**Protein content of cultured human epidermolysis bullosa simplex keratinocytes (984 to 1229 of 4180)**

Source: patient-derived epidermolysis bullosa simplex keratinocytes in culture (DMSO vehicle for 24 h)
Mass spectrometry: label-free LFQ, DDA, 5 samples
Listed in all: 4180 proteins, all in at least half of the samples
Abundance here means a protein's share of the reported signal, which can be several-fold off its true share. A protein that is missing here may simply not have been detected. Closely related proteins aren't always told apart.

984. EIF2A – Eukaryotic translation initiation factor 2A	0.018%
985. SERPINB2 – Plasminogen activator inhibitor 2	0.018%
986. BLVRB – Flavin reductase (NADPH)	0.018%
987. P4HA1 – Prolyl 4-hydroxylase subunit alpha-1	0.018%
988. GLDC – Glycine dehydrogenase (decarboxylating), mitochondrial	0.018%
989. ALDH2 – Aldehyde dehydrogenase, mitochondrial	0.018%
990. PDCD6 – Programmed cell death protein 6	0.018%
991. CDC5L – Cell division cycle 5-like protein	0.018%
992. NOP56 – Nucleolar protein 56	0.018%
993. UBE2K – Ubiquitin-conjugating enzyme E2 K	0.018%
994. TWF2 – Twinfilin-2	0.018%
995. YTHDF2 – YTH domain-containing family protein 2	0.018%
996. IARS2 – Isoleucine--tRNA ligase, mitochondrial	0.018%
997. SF1 – Splicing factor 1	0.017%
998. TXNL1 – Thioredoxin-like protein 1	0.017%
999. TRIP6 – Thyroid receptor-interacting protein 6	0.017%
1000. CLINT1 – Clathrin interactor 1	0.017%
1001. MAP4K4 – Mitogen-activated protein kinase kinase kinase kinase 4	0.017%
1002. NRDC – Nardilysin	0.017%
1003. NUP54 – Nucleoporin p54	0.017%
1004. TRIM29 – Tripartite motif-containing protein 29	0.017%
1005. MYO6 – Unconventional myosin-VI	0.017%
1006. UQCRFS1/UQCRFS1P1 – Cytochrome b-c1 complex subunit Rieske, mitochondrial	0.017%
1007. CARM1 – Histone-arginine methyltransferase CARM1	0.017%
1008. PCK2 – Phosphoenolpyruvate carboxykinase [GTP], mitochondrial	0.017%
1009. ADSL – Adenylosuccinate lyase	0.017%
1010. UCHL5 – Ubiquitin carboxyl-terminal hydrolase isozyme L5	0.017%
1011. DDOST – Dolichyl-diphosphooligosaccharide--protein glycosyltransferase 48 kDa subunit	0.017%
1012. SWAP70 – Switch-associated protein 70	0.017%
1013. SDHB – Succinate dehydrogenase [ubiquinone] iron-sulfur subunit, mitochondrial	0.017%
1014. PLCB3 – 1-phosphatidylinositol 4,5-bisphosphate phosphodiesterase beta-3	0.017%
1015. PDCD11 – Protein RRP5 homolog	0.017%
1016. QDPR – Dihydropteridine reductase	0.017%
1017. EGFR – Epidermal growth factor receptor	0.017%
1018. TOMM70 – Mitochondrial import receptor subunit TOM70	0.017%
1019. SEC24C – Protein transport protein Sec24C	0.017%
1020. ERP29 – Endoplasmic reticulum resident protein 29	0.017%
1021. ITGA5 – Integrin alpha-5	0.017%
1022. SH3KBP1 – SH3 domain-containing kinase-binding protein 1	0.017%
1023. SLC25A1 – Tricarboxylate transport protein, mitochondrial	0.017%
1024. INF2 – Inverted formin-2	0.017%
1025. CUL4B – Cullin-4B	0.017%
1026. RPRD1B – Regulation of nuclear pre-mRNA domain-containing protein 1B	0.017%
1027. DDX18 – ATP-dependent RNA helicase DDX18	0.017%
1028. LONP1 – Lon protease homolog, mitochondrial	0.017%
1029. ARHGEF1 – Rho guanine nucleotide exchange factor 1	0.017%
1030. COPS3 – COP9 signalosome complex subunit 3	0.017%
1031. RAE1 – mRNA export factor RAE1	0.017%
1032. MSH6 – DNA mismatch repair protein Msh6	0.017%
1033. CLUH – Clustered mitochondria protein homolog	0.017%
1034. ETHE1 – Persulfide dioxygenase ETHE1, mitochondrial	0.017%
1035. IDH2 – Isocitrate dehydrogenase [NADP], mitochondrial	0.017%
1036. DDX27 – Probable ATP-dependent RNA helicase DDX27	0.017%
1037. SARNP – SAP domain-containing ribonucleoprotein	0.017%
1038. GBF1 – Golgi-specific brefeldin A-resistance guanine nucleotide exchange factor 1	0.017%
1039. SLC25A5 – ADP/ATP translocase 2	0.017%
1040. BLVRA – Biliverdin reductase A	0.017%
1041. STAT3 – Signal transducer and activator of transcription 3	0.016%
1042. PPAT – Amidophosphoribosyltransferase	0.016%
1043. RAB3GAP1 – Rab3 GTPase-activating protein catalytic subunit	0.016%
1044. SYAP1 – Synapse-associated protein 1	0.016%
1045. COX5A – Cytochrome c oxidase subunit 5A, mitochondrial	0.016%
1046. FKBP10 – Peptidyl-prolyl cis-trans isomerase FKBP10	0.016%
1047. BAIAP2 – BAR/IMD domain-containing adapter protein 2	0.016%
1048. PLOD3 – Multifunctional procollagen lysine hydroxylase and glycosyltransferase LH3	0.016%
1049. ECHS1 – Enoyl-CoA hydratase, mitochondrial	0.016%
1050. ATXN2L – Ataxin-2-like protein	0.016%
1051. EPB41L2 – Band 4.1-like protein 2	0.016%
1052. ZNF207 – BUB3-interacting and GLEBS motif-containing protein ZNF207	0.016%
1053. PNN – Pinin	0.016%
1054. TCERG1 – Transcription elongation regulator 1	0.016%
1055. ATP5F1C – ATP synthase F(1) complex subunit gamma, mitochondrial	0.016%
1056. NUP214 – Nuclear pore complex protein Nup214	0.016%
1057. BOP1 – Ribosome biogenesis protein BOP1	0.016%
1058. MRPL12 – Large ribosomal subunit protein bL12m	0.016%
1059. OGA – Protein O-GlcNAcase	0.016%
1060. LDLR – Low-density lipoprotein receptor	0.016%
1061. DDX60 – Probable ATP-dependent RNA helicase DDX60	0.016%
1062. AK4 – Adenylate kinase 4, mitochondrial	0.016%
1063. FUS – RNA-binding protein FUS	0.016%
1064. OSTF1 – Osteoclast-stimulating factor 1	0.016%
1065. TUBA1C – Tubulin alpha-1C chain	0.016%
1066. PITRM1 – Presequence protease, mitochondrial	0.016%
1067. SNU13 – NHP2-like protein 1	0.016%
1068. UROD – Uroporphyrinogen decarboxylase	0.016%
1069. CTBP2 – C-terminal-binding protein 2	0.016%
1070. CBX5 – Chromobox protein homolog 5	0.016%
1071. ACOT2 – Acyl-coenzyme A thioesterase 2, mitochondrial	0.016%
1072. COPS2 – COP9 signalosome complex subunit 2	0.016%
1073. UGDH – UDP-glucose 6-dehydrogenase	0.016%
1074. KTN1 – Kinectin	0.016%
1075. MYOF – Myoferlin	0.016%
1076. PSMD14 – 26S proteasome non-ATPase regulatory subunit 14	0.016%
1077. S100A13 – Protein S100-A13	0.016%
1078. LIMS1 – LIM and senescent cell antigen-like-containing domain protein 1	0.015%
1079. MAT2B – Methionine adenosyltransferase 2 subunit beta	0.015%
1080. PFDN2 – Prefoldin subunit 2	0.015%
1081. PPP1R12A – Protein phosphatase 1 regulatory subunit 12A	0.015%
1082. MYDGF – Myeloid-derived growth factor	0.015%
1083. PLEK2 – Pleckstrin-2	0.015%
1084. AK1 – Adenylate kinase isoenzyme 1	0.015%
1085. SRP54 – Signal recognition particle subunit SRP54	0.015%
1086. CHORDC1 – Cysteine and histidine-rich domain-containing protein 1	0.015%
1087. KPNA2 – Importin subunit alpha-1	0.015%
1088. EIF4A2 – Eukaryotic initiation factor 4A-II	0.015%
1089. SLIRP – SRA stem-loop-interacting RNA-binding protein, mitochondrial	0.015%
1090. VPS4B – Vacuolar protein sorting-associated protein 4B	0.015%
1091. CRYBG1 – Beta/gamma crystallin domain-containing protein 1	0.015%
1092. AIFM1 – Apoptosis-inducing factor 1, mitochondrial	0.015%
1093. TXLNA – Alpha-taxilin	0.015%
1094. ARPC3 – Actin-related protein 2/3 complex subunit 3	0.015%
1095. LYPLA2 – Acyl-protein thioesterase 2	0.015%
1096. FEN1 – Flap endonuclease 1	0.015%
1097. PGLS – 6-phosphogluconolactonase	0.015%
1098. VPS4A – Vacuolar protein sorting-associated protein 4A	0.015%
1099. COPS6 – COP9 signalosome complex subunit 6	0.015%
1100. RPS27L – Ribosomal protein eS27-like	0.015%
1101. H1-4 – Histone H1.4	0.015%
1102. VAPB – Vesicle-associated membrane protein-associated protein B/C	0.015%
1103. IPO9 – Importin-9	0.015%
1104. DYNLRB1 – Dynein light chain roadblock-type 1	0.015%
1105. NUDCD1 – NudC domain-containing protein 1	0.015%
1106. NDUFS3 – NADH dehydrogenase [ubiquinone] iron-sulfur protein 3, mitochondrial	0.015%
1107. OSBP – Oxysterol-binding protein 1	0.015%
1108. SF3A2 – Splicing factor 3A subunit 2	0.015%
1109. NAA50 – N-alpha-acetyltransferase 50	0.015%
1110. ACP1 – Low molecular weight phosphotyrosine protein phosphatase	0.015%
1111. SUCLG1 – Succinate--CoA ligase [ADP/GDP-forming] subunit alpha, mitochondrial	0.015%
1112. ELOB – Elongin-B	0.015%
1113. SGTA – Small glutamine-rich tetratricopeptide repeat-containing protein alpha	0.015%
1114. PES1 – Pescadillo homolog	0.015%
1115. ECH1 – Delta(3,5)-Delta(2,4)-dienoyl-CoA isomerase, mitochondrial	0.015%
1116. RAB3GAP2 – Rab3 GTPase-activating protein non-catalytic subunit	0.015%
1117. GET3 – ATPase GET3	0.015%
1118. SRP14 – Signal recognition particle 14 kDa protein	0.015%
1119. TRIP13 – Pachytene checkpoint protein 2 homolog	0.015%
1120. IGF2R – Cation-independent mannose-6-phosphate receptor	0.015%
1121. GLS – Glutaminase kidney isoform, mitochondrial	0.015%
1122. SUCLA2 – Succinate--CoA ligase [ADP-forming] subunit beta, mitochondrial	0.015%
1123. FERMT1 – Fermitin family homolog 1	0.015%
1124. RNF114 – E3 ubiquitin-protein ligase RNF114	0.015%
1125. HMGB3 – High mobility group protein B3	0.015%
1126. CHCHD3 – MICOS complex subunit MIC19	0.015%
1127. EIF1 – Eukaryotic translation initiation factor 1	0.015%
1128. CNOT1 – CCR4-NOT transcription complex subunit 1	0.014%
1129. PPIF – Peptidyl-prolyl cis-trans isomerase F, mitochondrial	0.014%
1130. NAT10 – RNA cytidine acetyltransferase	0.014%
1131. DGKA – Diacylglycerol kinase alpha	0.014%
1132. ITGA3 – Integrin alpha-3	0.014%
1133. FTSJ3 – pre-rRNA 2'-O-ribose RNA methyltransferase FTSJ3	0.014%
1134. NOMO3/NOMO2/NOMO1 – BOS complex subunit NOMO3	0.014%
1135. APMAP – Adipocyte plasma membrane-associated protein	0.014%
1136. IDH3A – Isocitrate dehydrogenase [NAD] subunit alpha, mitochondrial	0.014%
1137. U2AF1 – Splicing factor U2AF 35 kDa subunit	0.014%
1138. CAMSAP2 – Calmodulin-regulated spectrin-associated protein 2	0.014%
1139. SEC14L2 – SEC14-like protein 2	0.014%
1140. TBCD – Tubulin-specific chaperone D	0.014%
1141. PMPCA – Mitochondrial-processing peptidase subunit alpha	0.014%
1142. CSNK1A1/CSNK1A1L – Casein kinase I isoform alpha	0.014%
1143. CRYZ – Quinone oxidoreductase	0.014%
1144. ATP5PD – ATP synthase peripheral stalk subunit d, mitochondrial	0.014%
1145. CAVIN3 – Caveolae-associated protein 3	0.014%
1146. MMS19 – MMS19 nucleotide excision repair protein homolog	0.014%
1147. MTCH2 – Mitochondrial carrier homolog 2	0.014%
1148. TCEA1 – Transcription elongation factor A protein 1	0.014%
1149. BOLA2 – BolA-like protein 2	0.014%
1150. HGS – Hepatocyte growth factor-regulated tyrosine kinase substrate	0.014%
1151. AP2A2 – AP-2 complex subunit alpha-2	0.014%
1152. RAC1 – Ras-related C3 botulinum toxin substrate 1	0.014%
1153. FHL2 – Four and a half LIM domains protein 2	0.014%
1154. AP1G1 – AP-1 complex subunit gamma-1	0.014%
1155. MEAK7 – MTOR-associated protein MEAK7	0.014%
1156. PALM2AKAP2 – PALM2-AKAP2 fusion protein	0.014%
1157. POLR2B – DNA-directed RNA polymerase II subunit RPB2	0.014%
1158. AP2M1 – AP-2 complex subunit mu	0.014%
1159. RCN2 – Reticulocalbin-2	0.014%
1160. SEC16A – Protein transport protein Sec16A	0.014%
1161. SCFD1 – Sec1 family domain-containing protein 1	0.014%
1162. AKR1C1 – Aldo-keto reductase family 1 member C1	0.014%
1163. SAMHD1 – Deoxynucleoside triphosphate triphosphohydrolase SAMHD1	0.014%
1164. BICD2 – Protein bicaudal D homolog 2	0.014%
1165. PRPF4 – U4/U6 small nuclear ribonucleoprotein Prp4	0.014%
1166. ASCC3 – Activating signal cointegrator 1 complex subunit 3	0.014%
1167. PRPF40A – Pre-mRNA-processing factor 40 homolog A	0.014%
1168. PFDN5 – Prefoldin subunit 5	0.014%
1169. IGF2BP3 – Insulin-like growth factor 2 mRNA-binding protein 3	0.014%
1170. ACSL4 – Long-chain-fatty-acid--CoA ligase 4	0.014%
1171. EPHA2 – Ephrin type-A receptor 2	0.014%
1172. TSFM – Elongation factor Ts, mitochondrial	0.014%
1173. GSR – Glutathione reductase, mitochondrial	0.014%
1174. IMPDH1 – Inosine-5'-monophosphate dehydrogenase 1	0.014%
1175. SRPK1 – SRSF protein kinase 1	0.014%
1176. CYRIB – CYFIP-related Rac1 interactor B	0.014%
1177. CELF1 – CUGBP Elav-like family member 1	0.014%
1178. ABCF1 – ATP-binding cassette sub-family F member 1	0.014%
1179. GOLGA4 – Golgin subfamily A member 4	0.014%
1180. NAXE – NAD(P)H-hydrate epimerase	0.014%
1181. CD2AP – CD2-associated protein	0.014%
1182. SUB1 – Activated RNA polymerase II transcriptional coactivator p15	0.014%
1183. COMT – Catechol O-methyltransferase	0.014%
1184. OCIAD2 – OCIA domain-containing protein 2	0.014%
1185. YBX3 – Y-box-binding protein 3	0.014%
1186. CRKL – Crk-like protein	0.014%
1187. BLMH – Bleomycin hydrolase	0.013%
1188. BCCIP – BRCA2 and CDKN1A-interacting protein	0.013%
1189. PDCD10 – Programmed cell death protein 10	0.013%
1190. SNX6 – Sorting nexin-6	0.013%
1191. NPLOC4 – Nuclear protein localization protein 4 homolog	0.013%
1192. PYCR2 – Pyrroline-5-carboxylate reductase 2	0.013%
1193. NDUFS1 – NADH-ubiquinone oxidoreductase 75 kDa subunit, mitochondrial	0.013%
1194. ITGAV – Integrin alpha-V	0.013%
1195. DNAJC8 – DnaJ homolog subfamily C member 8	0.013%
1196. CRK – Adapter molecule crk	0.013%
1197. TOP1 – DNA topoisomerase 1	0.013%
1198. HEATR1 – HEAT repeat-containing protein 1	0.013%
1199. ARL3 – ADP-ribosylation factor-like protein 3	0.013%
1200. SMARCA5 – SWI/SNF-related matrix-associated actin-dependent regulator of chromatin subfamily A member 5	0.013%
1201. SNX2 – Sorting nexin-2	0.013%
1202. MACROH2A1 – Core histone macro-H2A.1	0.013%
1203. AFG3L2 – Mitochondrial inner membrane m-AAA protease component AFG3L2	0.013%
1204. ATP2B4 – Plasma membrane calcium-transporting ATPase 4	0.013%
1205. USP10 – Ubiquitin carboxyl-terminal hydrolase 10	0.013%
1206. TIAL1 – Nucleolysin TIAR	0.013%
1207. CSNK2A2 – Casein kinase II subunit alpha'	0.013%
1208. PICALM – Phosphatidylinositol-binding clathrin assembly protein	0.013%
1209. NAPRT – Nicotinate phosphoribosyltransferase	0.013%
1210. LYPLA1 – Acyl-protein thioesterase 1	0.013%
1211. ME2 – NAD-dependent malic enzyme, mitochondrial	0.013%
1212. ALDH1B1 – Aldehyde dehydrogenase X, mitochondrial	0.013%
1213. NUCB2 – Nucleobindin-2	0.013%
1214. ELAC2 – Zinc phosphodiesterase ELAC protein 2	0.013%
1215. SRSF10 – Serine/arginine-rich splicing factor 10	0.013%
1216. ARF6 – ADP-ribosylation factor 6	0.013%
1217. CYC1 – Cytochrome c1, heme protein, mitochondrial	0.013%
1218. PLCH2 – 1-phosphatidylinositol 4,5-bisphosphate phosphodiesterase eta-2	0.013%
1219. XPO7 – Exportin-7	0.013%
1220. JPT2 – Jupiter microtubule associated homolog 2	0.013%
1221. XPOT – Exportin-T	0.013%
1222. PPM1G – Protein phosphatase 1G	0.013%
1223. ATP5PF – ATP synthase peripheral stalk subunit F6, mitochondrial	0.013%
1224. RBM4/RBM4B – RNA-binding protein 4	0.013%
1225. PDS5A – Sister chromatid cohesion protein PDS5 homolog A	0.013%
1226. NPC2 – NPC intracellular cholesterol transporter 2	0.013%
1227. LAMB1 – Laminin subunit beta-1	0.013%
1228. THOP1 – Thimet oligopeptidase	0.013%
1229. CUL1 – Cullin-1	0.013%